Title: STX17 Syntaxin-17, Bos taurus [Q5E9Y2]

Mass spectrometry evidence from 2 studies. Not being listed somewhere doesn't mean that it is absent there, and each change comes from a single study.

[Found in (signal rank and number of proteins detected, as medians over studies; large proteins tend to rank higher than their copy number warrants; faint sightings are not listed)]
* 8-12 cell embryo; no. 930 of 1600 (1 study)
* 4-6 cell embryo; no. 950 of 1600 (1 study)
* testis; no. 2500 of 4400 (1 study)